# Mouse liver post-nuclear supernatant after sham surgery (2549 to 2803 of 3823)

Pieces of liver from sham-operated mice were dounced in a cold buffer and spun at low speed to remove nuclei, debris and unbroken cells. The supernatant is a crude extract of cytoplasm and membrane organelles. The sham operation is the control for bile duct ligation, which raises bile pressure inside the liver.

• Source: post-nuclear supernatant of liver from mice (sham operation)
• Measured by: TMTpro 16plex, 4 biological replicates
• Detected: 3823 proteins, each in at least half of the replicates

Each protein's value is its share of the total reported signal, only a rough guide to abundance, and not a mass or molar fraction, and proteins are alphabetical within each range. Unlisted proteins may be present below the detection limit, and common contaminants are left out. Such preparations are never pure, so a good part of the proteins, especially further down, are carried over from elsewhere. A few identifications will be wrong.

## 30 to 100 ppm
• Aak1 AP2-associated protein kinase 1 — known location: cell membrane and membrane
• Abhd12 Lysophosphatidylserine lipase ABHD12 — known location: endoplasmic reticulum and mitochondrion
• Abhd16a Phosphatidylserine lipase ABHD16A — known location: membrane
• Acnat1 Acyl-coenzyme A amino acid N-acyltransferase 1 — known location: peroxisome
• Actl6a Actin-like protein 6A — known location: nucleus
• Agpat2 1-acyl-sn-glycerol-3-phosphate acyltransferase beta — known location: endoplasmic reticulum
• Alg2 Alpha-1,3/1,6-mannosyltransferase ALG2 — known location: endoplasmic reticulum
• Amdhd2 N-acetylglucosamine-6-phosphate deacetylase
• Ankrd28 Serine/threonine-protein phosphatase 6 regulatory ankyrin repeat subunit A — known location: nucleus and nucleoplasm
• Anp32e Acidic leucine-rich nuclear phosphoprotein 32 family member E — known location: cytoplasm and nucleus
• Anpep Aminopeptidase N — known location: cell membrane
• Arhgef7 Rho guanine nucleotide exchange factor 7 — known location: cell junction and focal adhesion
• Arl8b ADP-ribosylation factor-like protein 8B — known location: late endosome membrane and lysosome
• Asap1 Arf-GAP with SH3 domain, ANK repeat and PH domain-containing protein 1 — known location: cytoplasm and membrane
• Ash2l Set1/Ash2 histone methyltransferase complex subunit ASH2 — known location: nucleus
• Atp5pd ATP synthase peripheral stalk subunit d, mitochondrial — known location: mitochondrion
• Atxn3 Ataxin-3 — known location: nucleus and lysosome
• Bcas3 BCAS3 microtubule associated cell migration factor — known location: nucleus and cytoplasm
• Bcl2l13 Bcl-2-like protein 13 — known location: mitochondrion
• Brcc3 Lys-63-specific deubiquitinase BRCC36 — known location: nucleus and cytoplasm
• Btd Biotinidase — known location: secreted and extracellular space
• C4bpa C4b-binding protein — known location: secreted
• Ca5a Carbonic anhydrase 5A, mitochondrial — known location: mitochondrion
• Cbr4 3-oxoacyl-[acyl-carrier-protein] reductase — known location: mitochondrion
• Cd163 Scavenger receptor cysteine-rich type 1 protein M130 — known location: secreted and cell membrane
• Cdadc1 Cytidine and dCMP deaminase domain-containing protein 1 — known location: cytoplasm and nucleus
• Cfp Properdin — known location: secreted
• Chid1 Chitinase domain-containing protein 1 — known location: secreted and lysosome
• Chtop Chromatin target of PRMT1 protein — known location: nucleus and nucleolus
• Ciao1 Probable cytosolic iron-sulfur protein assembly protein CIAO1 — known location: cytoplasm
• Ciao3 Cytosolic iron-sulfur assembly component 3
• Ckap4 Cytoskeleton-associated protein 4 — known location: endoplasmic reticulum and cell membrane
• Clasp2 CLIP-associating protein 2 — known location: cytoplasm and cytoskeleton
• Clpb Mitochondrial disaggregase — known location: mitochondrion
• Cog3 Conserved oligomeric Golgi complex subunit 3 — known location: Golgi
• Cog5 Conserved oligomeric Golgi complex subunit 5 — known location: cytoplasm and cytosol
• Cog6 Conserved oligomeric Golgi complex subunit 6 — known location: Golgi
• Commd1 COMM domain-containing protein 1 — known location: nucleus and cytoplasm
• Copz2 Coatomer subunit zeta-2 — known location: cytoplasm and cytosol
• Coq8a Atypical kinase COQ8A, mitochondrial — known location: mitochondrion
• Crnkl1 Crooked neck-like protein 1 — known location: nucleus
• Csnk2b Casein kinase II subunit beta — known location: nucleus
• Csrp1 Cysteine and glycine-rich protein 1 — known location: nucleus
• Ctsf Cathepsin F — known location: lysosome
• Ctso Cathepsin O — known location: lysosome
• Cux1 Homeobox protein cut-like 1 — known location: nucleus
• Cyc1 Cytochrome c1, heme protein, mitochondrial — known location: mitochondrion
• Cyp4a14 Cytochrome P450 4A14 — known location: endoplasmic reticulum and microsome membrane
• Dcn Decorin — known location: secreted and extracellular space
• Dctn3 Dynactin subunit 3 — known location: cytoplasm and cytoskeleton
• Dennd5b DENN domain-containing protein 5B — known location: membrane
• Derl2 Derlin-2 — known location: endoplasmic reticulum
• Dgat1 Diacylglycerol O-acyltransferase 1 — known location: endoplasmic reticulum
• Dhrs3 Short-chain dehydrogenase/reductase 3 — known location: membrane
• Dhtkd1 2-oxoadipate dehydrogenase complex component E1 — known location: mitochondrion
• Dido1 Death-inducer obliterator 1 — known location: cytoplasm and nucleus
• Dnajc21 DnaJ homolog subfamily C member 21 — known location: cytoplasm and nucleus
• Dock1 Dedicator of cytokinesis protein 1 — known location: cytoplasm and membrane
• Dock5 Dedicator of cytokinesis protein 5 — known location: cytoplasm and cell membrane
• Dpf2 Zinc finger protein ubi-d4 — known location: nucleus and cytoplasm
• Dpm1 Dolichol-phosphate mannosyltransferase subunit 1 — known location: endoplasmic reticulum
• Eif1 Eukaryotic translation initiation factor 1 — known location: cytoplasm
• Eif2ak2 Interferon-induced, double-stranded RNA-activated protein kinase — known location: cytoplasm and nucleus
• Eif4a3 Eukaryotic initiation factor 4A-III — known location: nucleus and cytoplasm
• Eif4g3 Eukaryotic translation initiation factor 4 gamma 3
• Elac2 Zinc phosphodiesterase ELAC protein 2 — known location: mitochondrion and nucleus
• Elmo3 Engulfment and cell motility protein 3 — known location: cytoplasm
• Elp1 Elongator complex protein 1 — known location: cytoplasm and nucleus
• Elp4 Elongator complex protein 4 — known location: cytoplasm and nucleus
• Emc3 ER membrane protein complex subunit 3 — known location: endoplasmic reticulum
• Emc8 ER membrane protein complex subunit 8 — known location: endoplasmic reticulum
• Esyt1 Extended synaptotagmin-1 — known location: endoplasmic reticulum and cell membrane
• Ethe1 Persulfide dioxygenase ETHE1, mitochondrial — known location: cytoplasm and nucleus
• Exoc5 Exocyst complex component 5 — known location: cytoplasm and midbody
• Exosc2 Exosome complex component RRP4 — known location: cytoplasm and nucleus
• Exosc8 Exosome complex component RRP43 — known location: cytoplasm and nucleus
• F10 Coagulation factor X — known location: secreted
• F13b Coagulation factor XIII B chain — known location: secreted
• Fam91a1 Protein FAM91A1 — known location: Golgi and cytoplasmic vesicle
• Fhod1 FH1/FH2 domain-containing protein 1 — known location: cytoplasm and cytosol
• Fnta Protein farnesyltransferase/geranylgeranyltransferase type-1 subunit alpha
• Gbp3 Guanylate-binding protein 3 — known location: cytoplasm and perinuclear region
• Gchfr GTP cyclohydrolase 1 feedback regulatory protein — known location: nucleus and cytoplasm
• Gdap2 Ganglioside-induced differentiation-associated protein 2
• Gde1 Glycerophosphodiester phosphodiesterase 1 — known location: cell membrane and cytoplasmic vesicle membrane
• Gjb1 Gap junction beta-1 protein — known location: cell membrane and cell junction
• Glyr1 Cytokine-like nuclear factor N-PAC — known location: nucleus and chromosome
• Gnai3 Guanine nucleotide-binding protein G(i) subunit alpha-3 — known location: cytoplasm and cell membrane
• Gnpda1 Glucosamine-6-phosphate deaminase 1 — known location: cytoplasm
• Gorasp2 Golgi reassembly-stacking protein 2 — known location: Golgi and endoplasmic reticulum
• Gtf3c1 General transcription factor 3C polypeptide 1 — known location: nucleus
• Gvin1 Interferon-induced very large GTPase 1 — known location: cytoplasm and cytosol
• Hint2 Adenosine 5'-monophosphoramidase HINT2 — known location: mitochondrion
• Hm13 Signal peptide peptidase — known location: endoplasmic reticulum and membrane
• Hsd17b8 (3R)-3-hydroxyacyl-CoA dehydrogenase — known location: mitochondrion
• Iars2 Isoleucine--tRNA ligase, mitochondrial — known location: mitochondrion
• Idh3a Isocitrate dehydrogenase [NAD] subunit alpha, mitochondrial — known location: mitochondrion
• Ifit3 Interferon-induced protein with tetratricopeptide repeats 3 — known location: cytoplasm and mitochondrion
• Il1rap Interleukin-1 receptor accessory protein — known location: cell membrane and secreted
• Iqsec1 IQ motif and SEC7 domain-containing protein 1 — known location: cytoplasm and nucleus
• Isoc2a Isochorismatase domain-containing protein 2A — known location: cytoplasm and nucleus
• Itch E3 ubiquitin-protein ligase Itchy — known location: cell membrane and cytoplasm
• Itga5 Integrin alpha-5 — known location: cell membrane and cell junction
• Itih3 Inter-alpha-trypsin inhibitor heavy chain H3 — known location: secreted
• Jak1 Tyrosine-protein kinase JAK1 — known location: endomembrane system
• Jup Junction plakoglobin — known location: cell junction and adherens junction
• Kin DNA/RNA-binding protein KIN17 — known location: nucleus and cytoplasm
• Kpna2 Importin subunit alpha-1 — known location: cytoplasm and nucleus
• Lsm12 Protein LSM12 — known location: cytoplasm
• Ltv1 Protein LTV1 homolog
• Luc7l Putative RNA-binding protein Luc7-like 1
• Lztfl1 Leucine zipper transcription factor-like protein 1 — known location: cytoplasm
• Man2b2 Epididymis-specific alpha-mannosidase — known location: secreted
• Marcks Myristoylated alanine-rich C-kinase substrate — known location: cell membrane and cytoplasm
• Masp2 Mannan-binding lectin serine protease 2 — known location: secreted
• Mepce 7SK snRNA methylphosphate capping enzyme — known location: nucleus
• Mgat1 Alpha-1,3-mannosyl-glycoprotein 2-beta-N-acetylglucosaminyltransferase — known location: Golgi and cytoplasm
• Mif4gd MIF4G domain-containing protein — known location: cytoplasm and nucleus
• Mlx Max-like protein X — known location: cytoplasm and nucleus
• Mob1b MOB kinase activator 1B — known location: cytoplasm and nucleus
• Mprip Myosin phosphatase Rho-interacting protein — known location: cytoplasm and cytoskeleton
• Mta1 Metastasis-associated protein MTA1 — known location: nucleus and cytoplasm
• Myef2 Myelin expression factor 2 — known location: nucleus
• Myo1d Unconventional myosin-Id — known location: cytoplasm and perikaryon
• Naa12 N-terminal amino-acid N(alpha)-acetyltransferase NatA
• Nanp N-acylneuraminate-9-phosphatase
• Nif3l1 NIF3-like protein 1 — known location: cytoplasm and nucleus
• Nmd3 60S ribosomal export protein NMD3 — known location: cytoplasm and nucleus
• Npc1 NPC intracellular cholesterol transporter 1 — known location: late endosome membrane and lysosome
• Nt5c 5'(3')-deoxyribonucleotidase, cytosolic type — known location: cytoplasm
• Nt5c2 Cytosolic purine 5'-nucleotidase — known location: cytoplasm and cytosol
• Nt5dc1 5'-nucleotidase domain-containing protein 1
• Nubp2 Cytosolic Fe-S cluster assembly factor NUBP2 — known location: nucleus and cytoplasm
• Nudt2 Bis(5'-nucleosyl)-tetraphosphatase [asymmetrical]
• Nudt21 Cleavage and polyadenylation specificity factor subunit 5 — known location: nucleus and cytoplasm
• Nup214 Nuclear pore complex protein Nup214 — known location: nucleus and nuclear pore complex
• P01631 Ig kappa chain V-II region 26-10
• P01637 Ig kappa chain V-V region T1
• Pabpn1 Polyadenylate-binding protein 2 — known location: cytoplasm and nucleus
• Pafah1b3 Platelet-activating factor acetylhydrolase IB subunit alpha1 — known location: cytoplasm
• Pak4 Serine/threonine-protein kinase PAK 4 — known location: cytoplasm
• Parn Poly(A)-specific ribonuclease PARN — known location: nucleus and cytoplasm
• Pelp1 Proline-, glutamic acid- and leucine-rich protein 1 — known location: nucleus and nucleolus
• Phactr4 Phosphatase and actin regulator 4 — known location: cytoplasm and cell projection
• Phf2 Lysine-specific demethylase PHF2 — known location: nucleus and nucleolus
• Phka1 Phosphorylase b kinase regulatory subunit alpha, skeletal muscle isoform — known location: cell membrane
• Pkn1 Serine/threonine-protein kinase N1 — known location: cytoplasm and nucleus
• Pkn2 Serine/threonine-protein kinase N2 — known location: cytoplasm and nucleus
• Plcb1 1-phosphatidylinositol 4,5-bisphosphate phosphodiesterase beta-1 — known location: nucleus and cytoplasm
• Plrg1 Pleiotropic regulator 1 — known location: nucleus
• Pmpcb Mitochondrial-processing peptidase subunit beta — known location: mitochondrion
• Poglut1 Protein O-glucosyltransferase 1 — known location: endoplasmic reticulum
• Polb DNA polymerase beta — known location: nucleus and cytoplasm
• Ppig Peptidyl-prolyl cis-trans isomerase G — known location: nucleus
• Ppil1 Peptidyl-prolyl cis-trans isomerase-like 1 — known location: nucleus
• Ppme1 Protein phosphatase methylesterase 1
• Prkag1 5'-AMP-activated protein kinase subunit gamma-1
• Prmt1 Protein arginine N-methyltransferase 1 — known location: nucleus and nucleoplasm
• Proz Vitamin K-dependent protein Z — known location: secreted
• Psmd10 26S proteasome non-ATPase regulatory subunit 10 — known location: cytoplasm and nucleus
• Pstpip2 Proline-serine-threonine phosphatase-interacting protein 2 — known location: cytoplasm and membrane
• Ptgr3 Prostaglandin reductase-3 — known location: peroxisome
• Ptgs1 Prostaglandin G/H synthase 1 — known location: microsome membrane and endoplasmic reticulum
• Pum2 Pumilio homolog 2 — known location: cytoplasm and cytoplasmic granule
• Pus10 tRNA pseudouridine synthase Pus10 — known location: nucleus and cytoplasm
• Q6PIU9 Uncharacterized protein FLJ45252 homolog
• Q8WUR0 Protein C19orf12 homolog — known location: mitochondrion and endoplasmic reticulum
• Qki KH domain-containing RNA-binding protein QKI — known location: cytoplasm and nucleus
• Rap1gds1 Rap1 GTPase-GDP dissociation stimulator 1 — known location: cytoplasm and cytosol
• Rbbp9 Serine hydrolase RBBP9
• Rbck1 RanBP-type and C3HC4-type zinc finger-containing protein 1
• Rbm12 RNA-binding protein 12 — known location: nucleus
• Rbm4b RNA-binding protein 4B — known location: nucleus and nucleolus
• Rbm8a RNA-binding protein 8A — known location: nucleus and cytoplasm
• Rnf113a2 Ring finger protein 113A2
• Rnf123 E3 ubiquitin-protein ligase RNF123 — known location: cytoplasm
• Rnf31 E3 ubiquitin-protein ligase RNF31 — known location: cytoplasm
• Rpl22l1 Ribosomal protein eL22-like 1
• RtcA RNA 3'-terminal phosphate cyclase — known location: nucleus and nucleoplasm
• Rtf1 RNA polymerase-associated protein RTF1 homolog — known location: nucleus and nucleoplasm
• Rtf2 Replication termination factor 2 — known location: chromosome
• S100a6 Protein S100-A6 — known location: nucleus and cytoplasm
• Saa4 Serum amyloid A-4 protein — known location: secreted
• Safb2 Scaffold attachment factor B2 — known location: cytoplasm and nucleus
• Sdf2l1 Stromal cell-derived factor 2-like protein 1 — known location: endoplasmic reticulum
• Selenof Selenoprotein F — known location: endoplasmic reticulum
• Selenos Selenoprotein S — known location: endoplasmic reticulum and cytoplasm
• Serpinb9 Leukocyte elastase inhibitor
• Sf3a2 Splicing factor 3A subunit 2 — known location: nucleus
• Slc10a1 Hepatic sodium/bile acid cotransporter — known location: cell membrane
• Slc22a1 Solute carrier family 22 member 1 — known location: basolateral cell membrane and apical cell membrane
• Slc25a22 Mitochondrial glutamate carrier 1 — known location: mitochondrion
• Snca Alpha-synuclein — known location: cytoplasm and membrane
• Snf8 Vacuolar-sorting protein SNF8 — known location: cytoplasm and endosome membrane
• Snrnp40 U5 small nuclear ribonucleoprotein 40 kDa protein — known location: nucleus
• Snrpb2 U2 small nuclear ribonucleoprotein B'' — known location: nucleus
• Snx15 Sorting nexin-15 — known location: cytoplasm and membrane
• Snx18 Sorting nexin-18 — known location: endomembrane system and endosome membrane
• Snx7 Sorting nexin-7 — known location: early endosome membrane
• Sod2 Superoxide dismutase [Mn], mitochondrial — known location: mitochondrion
• Srbd1 S1 RNA-binding domain-containing protein 1
• Srgap2 SLIT-ROBO Rho GTPase-activating protein 2 — known location: cell membrane and cell projection
• Srp19 Signal recognition particle 19 kDa protein — known location: cytoplasm and nucleus
• Srpk1 SRSF protein kinase 1 — known location: cytoplasm and nucleus
• Stat5a Signal transducer and activator of transcription 5A — known location: cytoplasm and nucleus
• Steap4 Metalloreductase STEAP4 — known location: cell membrane and Golgi
• Steep1 STING ER exit protein — known location: cytoplasm and endoplasmic reticulum
• Stmn1 Stathmin — known location: cytoplasm and cytoskeleton
• Stom Stomatin — known location: cell membrane and cytoplasm
• Stx5 Syntaxin-5 — known location: endoplasmic reticulum and Golgi
• Tacc1 Transforming acidic coiled-coil-containing protein 1 — known location: cytoplasm and nucleus
• Tango2 Transport and Golgi organization 2 homolog — known location: cytoplasm and mitochondrion
• Tap2 Antigen peptide transporter 2 — known location: endoplasmic reticulum
• Tapt1 Transmembrane anterior posterior transformation protein 1 — known location: cytoplasm and cytoskeleton
• Tbcc Tubulin-specific chaperone C — known location: cytoplasm
• Tbcd Tubulin-specific chaperone D — known location: cell junction and tight junction
• Tdrd3 Tudor domain-containing protein 3 — known location: cytoplasm and nucleus
• Thoc3 THO complex subunit 3 — known location: nucleus
• Thoc5 THO complex subunit 5 homolog — known location: nucleus and cytoplasm
• Thtpa Thiamine-triphosphatase — known location: cytoplasm
• Tmem120a Transmembrane protein 120A — known location: cell membrane and nucleus
• Tnpo3 Transportin-3 — known location: nucleus and cytoplasm
• Tpp1 Tripeptidyl-peptidase 1 — known location: lysosome and melanosome
• Tram1 Translocating chain-associated membrane protein 1 — known location: endoplasmic reticulum
• Trappc12 Trafficking protein particle complex subunit 12 — known location: endoplasmic reticulum and nucleus
• Trappc3 Trafficking protein particle complex subunit 3 — known location: Golgi and endoplasmic reticulum
• Trim12c Tripartite motif-containing 12C
• Trmt6 tRNA (adenine(58)-N(1))-methyltransferase non-catalytic subunit TRM6 — known location: nucleus
• Trrap Transformation/transcription domain-associated protein — known location: nucleus
• Tsc1 Hamartin — known location: lysosome and cytoplasm
• Tsg101 Tumor susceptibility gene 101 protein — known location: cytoplasm and early endosome membrane
• Tsn Translin — known location: cytoplasm and nucleus
• Tssc4 U5 small nuclear ribonucleoprotein TSSC4 — known location: nucleus and cytoplasm
• Ubac1 Ubiquitin-associated domain-containing protein 1 — known location: cytoplasm
• Ubap2 Ubiquitin-associated protein 2 — known location: nucleus and chromosome
• Ube2o (E3-independent) E2 ubiquitin-conjugating enzyme UBE2O — known location: cytoplasm and nucleus
• Ubr3 E3 ubiquitin-protein ligase UBR3 — known location: membrane
• Uri1 Unconventional prefoldin RPB5 interactor — known location: nucleus and cytoplasm
• Use1 Vesicle transport protein USE1 — known location: endoplasmic reticulum
• Usp39 Ubiquitin carboxyl-terminal hydrolase 39 — known location: nucleus
• Vdac2 Non-selective voltage-gated ion channel VDAC2 — known location: mitochondrion and membrane
• Vps18 Vacuolar protein sorting-associated protein 18 homolog — known location: late endosome membrane and lysosome
• Vps26b Vacuolar protein sorting-associated protein 26B — known location: cytoplasm and membrane
• Vps26c Vacuolar protein sorting-associated protein 26C — known location: endosome
• Vps35l VPS35 endosomal protein-sorting factor-like — known location: membrane and endosome
• Vps53 Vacuolar protein sorting-associated protein 53 homolog — known location: Golgi and endosome membrane
• Vti1b Vesicle transport through interaction with t-SNAREs homolog 1B — known location: early endosome membrane and late endosome membrane
• Wasl Actin nucleation-promoting factor WASL — known location: cytoplasm and cytoskeleton
• Wdfy1 WD repeat and FYVE domain-containing protein 1 — known location: early endosome
• Wdr48 WD repeat-containing protein 48 — known location: nucleus and cytoplasm
• Wdr5 WD repeat-containing protein 5 — known location: nucleus
• Wdr81 WD repeat-containing protein 81 — known location: early endosome membrane and late endosome membrane
• Xpo1 Exportin-1 — known location: cytoplasm and nucleus
• Xrn1 5'-3' exoribonuclease 1 — known location: cytoplasm
• Znf22 Zinc finger protein 22 — known location: nucleus